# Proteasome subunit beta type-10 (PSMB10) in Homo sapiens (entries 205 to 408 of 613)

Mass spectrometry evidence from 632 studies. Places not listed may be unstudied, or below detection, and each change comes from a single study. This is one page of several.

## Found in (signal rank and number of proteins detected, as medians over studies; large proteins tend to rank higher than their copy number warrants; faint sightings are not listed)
colon organoids | no. 1700 of 3300 (3 studies, 1100 to 3300)
THP-1 macrophages (Homo sapiens with Vaccinia virus) | no. 2500 of 7200 (1 study)
HEL92.1.7 cells | no. 2300 of 5800 (1 study)
carotid artery | no. 1400 of 2200 (1 study)
Mono-Mac-6 cells | no. 2300 of 6000 (1 study)
CFPAC-1 cells | no. 1400 of 2100 (1 study)
cytotrophoblast progenitor cells | no. 1700 of 2900 (1 study)
pancreatic stellate cells | no. 2000 of 4200 (1 study)
SGBS preadipocytes | no. 1600 of 2600 (1 study)
sonicate fluid | no. 1600 of 2700 (1 study)
cholangiocytes | no. 2700 of 7500 (1 study)
pancreatic stroma | no. 2300 of 5300 (1 study)
iPSC-derived macrophages | no. 2300 of 5300 (3 studies, 2100 to 2700)
breast | no. 2400 of 5900 (3 studies, 1700 to 2800)
fibroblasts | no. 2600 of 7000 (4 studies, 1800 to 5000)
olfactory mucosa | no. 1800 of 3300 (1 study)
lung microvascular endothelial cells | no. 2100 of 4600 (1 study)
granulosa cells | no. 2200 of 4600 (3 studies, 1600 to 3200)
HLE-B3 cells | no. 2200 of 4600 (1 study)
ACHN cells | no. 1900 of 3400 (1 study)
MOLM-13 cells | no. 2800 of 7600 (2 studies, 2400 to 3200)
synovial fibroblasts | no. 2000 of 4100 (2 studies, 1200 to 2900)
T-ALL cells | no. 2200 of 4800 (2 studies, 1200 to 3300)
skin tumor | no. 2600 of 6500 (1 study)
OCI-Ly1 cells | no. 2900 of 7900 (1 study)
intestine | no. 1500 of 2200 (1 study)
PLB-985 cells | no. 2500 of 5900 (1 study)
skin | no. 2200 of 4700 (5 studies, 1500 to 2800)
OE33 cells | no. 2200 of 4600 (2 studies, 2000 to 2400)
SW1990 cells | no. 2700 of 7000 (1 study)
U1 cells (Homo sapiens with Human immunodeficiency virus 1) | no. 2600 of 6400 (1 study)
NCI-H292 cells | no. 2600 of 6000 (1 study)
U937 cells | no. 2500 of 5800 (5 studies, 940 to 3600)
A549 cells (Homo sapiens with Severe acute respiratory syndrome coronavirus 2) | no. 2600 of 6000 (2 studies, 2400 to 2700)
femoral artery | no. 2000 of 3600 (1 study)
gastric cancer cell lines | no. 2900 of 7500 (1 study)
SU.86.86 cells | no. 3000 of 7900 (1 study)
P12-ICHIKAWA cells | no. 2000 of 3300 (1 study)
fibroblasts (Homo sapiens with Human betaherpesvirus 5) | no. 2800 of 6900 (1 study)
Jurkat cells | no. 2800 of 6500 (15 studies, middle half 1500 to 3700)
peripheral blood leukocytes | no. 2200 of 4100 (1 study)
PNT1A cells | no. 2500 of 5300 (1 study)
H4 cells | no. 2500 of 5100 (1 study)
CCRF-CEM cells | no. 2100 of 3600 (1 study)
SCC61 cells | no. 2000 of 3300 (1 study)
MDA-MB-468 cells | no. 2800 of 6700 (3 studies, 1600 to 3600)
HUVEC-CS cells | no. 2700 of 5900 (1 study)
QH cells | no. 2100 of 3500 (1 study)
HaCaT cells | no. 2500 of 5300 (6 studies, 510 to 3900)
coronary artery smooth muscle cells | no. 2200 of 3800 (1 study)
MDA-MB-231 cells | no. 2700 of 5800 (16 studies, middle half 1800 to 3000)
PEER cells | no. 2100 of 3400 (1 study)
SNU-423 cells | no. 2900 of 6600 (1 study)
myocardium | no. 2800 of 6000 (1 study)
mesenchymal stem cells | no. 3000 of 7200 (2 studies, 2600 to 3500)
SUM159PT cells | no. 2900 of 6400 (2 studies, 2100 to 3600)
ABC-1 cells | no. 2100 of 3300 (1 study)
medulla oblongata | no. 1900 of 2900 (1 study)
carotid atherosclerotic plaque | no. 2400 of 4400 (1 study)
oral squamous cell carcinoma | no. 2400 of 4600 (1 study)
NCI-H1975 cells | no. 3200 of 7900 (1 study)
H226 cells | no. 2000 of 3100 (1 study)
mammary xenograft tumor (Homo sapiens with Mus musculus) | no. 3300 of 8300 (1 study)
low-density neutrophils | no. 2100 of 3200 (1 study)
meninges | no. 2000 of 3100 (1 study)
GAMG cells | no. 3100 of 7000 (2 studies, 2600 to 3500)
podocytes | no. 2000 of 2900 (1 study)
valve interstitial cells | no. 3200 of 7600 (1 study)
MCF7-TR cells | no. 2100 of 3100 (1 study)
SK-OV-3 cells | no. 2300 of 3900 (1 study)
nasal epithelium ALI culture (Homo sapiens with Severe acute respiratory syndrome coronavirus 2) | no. 2400 of 4300 (1 study)
A2780 cells | no. 2900 of 6100 (2 studies, 2800 to 3000)
bone marrow stromal stem cells | no. 2300 of 3700 (1 study)
skin organoid epidermis | no. 3100 of 7100 (1 study)
astrocytes | no. 2800 of 5600 (1 study)
OKF6/TERT1 cells | no. 2400 of 4100 (1 study)
vertebra bone marrow | no. 2800 of 5400 (1 study)
MOLT-16 cells | no. 2200 of 3400 (1 study)
LOUCY cells | no. 2300 of 3600 (1 study)
high-grade glioma | no. 2500 of 4600 (1 study)
HFFF-TERT fibroblasts (Homo sapiens with human cytomegalovirus) | no. 3200 of 7300 (1 study)
nasal epithelium ALI culture | no. 2500 of 4300 (1 study)
aortic valve | no. 2300 of 3800 (1 study)
pleura | no. 2800 of 5500 (1 study)
MM6 cells | no. 2900 of 5900 (1 study)
LM2 cells | no. 3300 of 7400 (1 study)
umbilical vein endothelial cells | no. 3100 of 6500 (1 study)
astrocytes (Homo sapiens with Severe acute respiratory syndrome coronavirus 2) | no. 2900 of 5600 (1 study)
hepatocyte spheroids | no. 2200 of 3200 (1 study)
honeycomb cyst airway | no. 2300 of 3500 (1 study)
HPB-ALL cells | no. 2200 of 3200 (1 study)
HMC3 cells | no. 3500 of 8200 (1 study)
dermal fibroblasts | no. 3100 of 6400 (3 studies, 2100 to 4100)
intestinal organoid monolayers (Homo sapiens with microbial community) | no. 3100 of 6300 (1 study)
primary hepatocytes | no. 2900 of 5400 (2 studies, 2500 to 3200)
renal proximal tubular epithelial cells (Homo sapiens with BK polyomavirus) | no. 3400 of 7500 (1 study)
organotypic epidermis | no. 3200 of 6700 (1 study)
skin fibroblasts | no. 2400 of 3700 (4 studies, 1700 to 3000)
A-498 cells | no. 3400 of 7400 (1 study)
skin-derived mast cells | no. 2500 of 4100 (1 study)
glioblastoma cells | no. 3300 of 6800 (4 studies, 1800 to 4500)
ALL-SIL cells | no. 2300 of 3300 (1 study)
HFFF-TERT fibroblasts | no. 3300 of 6900 (2 studies, 3000 to 3700)
renal proximal tubular epithelial cells | no. 3500 of 7500 (1 study)
iPSC-derived astrocytes (Homo sapiens with JC polyomavirus) | no. 3500 of 7600 (1 study)
HFF-1 cells | no. 3400 of 7200 (2 studies, 3200 to 3600)
liver sinusoidal endothelial cells | no. 3300 of 6800 (1 study)
astrocytes (Homo sapiens with Human immunodeficiency virus 1 with Severe acute respiratory syndrome coronavirus 2) | no. 3000 of 5600 (1 study)
ovarian carcinoma | no. 2700 of 4400 (1 study)
EGI-1 cells | no. 3100 of 5800 (1 study)
dental pulp stem cells | no. 2700 of 4400 (1 study)
brain | no. 3300 of 6300 (1 study)
Panc 10.05 cells | no. 3100 of 5500 (1 study)
LS1034 cells | no. 3700 of 7900 (1 study)
exocrine pancreas parenchyma | no. 3200 of 5900 (1 study)
cultured cancer cells | no. 3800 of 8300 (1 study)
Kasumi-1 cells | no. 3000 of 5200 (2 studies, 2800 to 3300)
right atrium | no. 3000 of 5200 (1 study)
MCF10A cells | no. 3800 of 8300 (2 studies, 3200 to 4400)
SK-MEL-2 cells | no. 3800 of 8000 (1 study)
testis | no. 3200 of 5700 (1 study)
U2OS cells | no. 3600 of 7000 (8 studies, middle half 2900 to 4500)
OVCAR-3 cells | no. 3900 of 8700 (2 studies, 3500 to 4400)
HFFF-TERT fibroblasts (Homo sapiens with Vaccinia virus) | no. 3500 of 6900 (2 studies, 3200 to 3900)
luminal progenitor cells | no. 3200 of 5800 (1 study)
LPS141 cells | no. 3900 of 8200 (1 study)
HFFF2 cells | no. 3500 of 6700 (1 study)
craniopharyngioma | no. 3100 of 5300 (1 study)
SKOV3-IP1 cells | no. 3400 of 6300 (1 study)
cervical squamous cell carcinoma cells | no. 3400 of 6300 (1 study)
transplanted colon organoids | no. 3000 of 4700 (1 study)
tumor pericytes | no. 3200 of 5600 (1 study)
HPAC cells | no. 3400 of 6100 (1 study)
1BR3-hTERT cells | no. 3800 of 7400 (1 study)
SK-N-SH cells (Homo sapiens with Severe acute respiratory syndrome coronavirus 2) | no. 3000 of 4600 (1 study)
liver spheroids | no. 3400 of 5900 (1 study)
limbal epithelial stem cells | no. 2900 of 4100 (1 study)
iPSC-derived retinal pigment epithelium | no. 3900 of 7600 (1 study)
U251 cells | no. 3700 of 6600 (2 studies, 3600 to 3800)
A549 cells (Homo sapiens with Influenza B virus) | no. 3300 of 5300 (1 study)
RC-K8 cells | no. 4000 of 7800 (1 study)
HT-1080 cells | no. 3200 of 5000 (1 study)
KM12SM cells | no. 3700 of 6700 (1 study)
IMR-90 cells | no. 4000 of 7500 (1 study)
BJ-5ta cells | no. 3700 of 6400 (1 study)
LS180 cells | no. 4800 of 11000 (1 study)
DKFZ-BT66 cells | no. 3600 of 5700 (1 study)
Huh7 cells | no. 3400 of 5200 (2 studies, 1900 to 4900)
A549 cells (Homo sapiens with Influenza A virus) | no. 4400 of 8600 (3 studies, 2500 to 4600)
HaCaT cells (Homo sapiens with Human alphaherpesvirus 1) | no. 3800 of 6600 (1 study)
HT-29 cells | no. 4600 of 9400 (2 studies, 3100 to 6000)
germinal vesicle oocytes | no. 3700 of 6000 (1 study)
OV81.2 cells | no. 4000 of 7200 (1 study)
NCI-H2030 cells | no. 4200 of 7900 (1 study)
kidney tubular epithelial cells | no. 4600 of 9200 (1 study)
TEX cells | no. 3900 of 6800 (1 study)
metastatic pancreatic ductal adenocarcinoma tumor | no. 4000 of 7000 (1 study)
exocrine pancreas | no. 3700 of 5800 (2 studies, 2900 to 4400)
dermal microvascular endothelial cells | no. 3900 of 6700 (2 studies, 3600 to 4300)
cerebral cortex | no. 3600 of 5500 (2 studies, 3500 to 3700)
WM239A cells | no. 4100 of 7200 (1 study)
HepG2 cells | no. 4000 of 6800 (6 studies, 1200 to 5100)
SaOS-2 cells | no. 4100 of 7000 (1 study)
Caco-2 cells (Homo sapiens with Severe acute respiratory syndrome coronavirus 2) | no. 4200 of 7400 (1 study)
MIA PaCa-2 cells | no. 3900 of 6100 (1 study)
JJN-3 cells | no. 4600 of 8400 (1 study)
GSC456 glioblastoma stem cells | no. 4200 of 7000 (1 study)
A549 cells | no. 4300 of 7500 (12 studies, middle half 3700 to 5500)
SW480 cells | no. 4700 of 8800 (2 studies, 4200 to 5200)
NCI-H660 cells | no. 4900 of 9500 (1 study)
H441 cells | no. 4400 of 7700 (2 studies, 3700 to 5200)
A549-ACE2 cells (Homo sapiens with Severe acute respiratory syndrome coronavirus 2) | no. 3900 of 6000 (2 studies, 3700 to 4200)
PSN1 cells | no. 4800 of 8900 (1 study)
Caco-2 cells | no. 4300 of 7100 (2 studies, 3900 to 4700)
HFFF-TERT fibroblasts (Homo sapiens with Human betaherpesvirus 5) | no. 4300 of 7000 (2 studies, 4100 to 4500)
EBC-1 cells | no. 4300 of 7100 (1 study)
placenta barrier model | no. 4300 of 7000 (1 study)
DLD-1 cells | no. 4600 of 7800 (4 studies, 1700 to 4800)
A549-ACE2 cells (Homo sapiens with Severe acute respiratory syndrome-related coronavirus) | no. 3900 of 5700 (1 study)
osteoblasts | no. 4400 of 7100 (1 study)
JHOC-5 cells | no. 4300 of 6900 (2 studies, 2900 to 5700)
thoracic aorta | no. 4300 of 6800 (1 study)
U-87 MG cells | no. 4500 of 7400 (1 study)
kidney cortex | no. 4200 of 6200 (1 study)
RKO cells | no. 4500 of 7300 (1 study)
N/TERT-1 keratinocytes | no. 4400 of 6900 (1 study)
K562 cells | no. 4700 of 7700 (3 studies, 4400 to 5200)
MCF7 and T47D cells | no. 4600 of 7400 (1 study)
KBM-7 cells | no. 4700 of 7500 (1 study)
PC-3 cells | no. 4800 of 7900 (2 studies, 4600 to 5100)
endothelial colony forming cells | no. 5000 of 8300 (1 study)
NB1 cells | no. 5000 of 8300 (2 studies, 4400 to 5600)
KYSE-270 cells | no. 5000 of 8300 (1 study)
GP2d cells | no. 4300 of 6200 (1 study)
A375 cells | no. 4600 of 7100 (4 studies, 4000 to 6200)
A549-hACE2 cells | no. 4500 of 6700 (1 study)
A549 cells (Homo sapiens with Simian adenovirus Y25 with Severe acute respiratory syndrome coronavirus 2) | no. 4400 of 6400 (1 study)
hepatic stellate cells | no. 4400 of 6400 (1 study)
MCF7 cells | no. 4800 of 7500 (6 studies, 2000 to 5700)
cancer cell lines | no. 4500 of 6600 (1 study)
SW620 cells | no. 4700 of 7200 (1 study)
kidney tubulointerstitium | no. 4600 of 6800 (1 study)
liver endothelial cells | no. 5200 of 8400 (1 study)
BLM cells | no. 5100 of 7700 (1 study)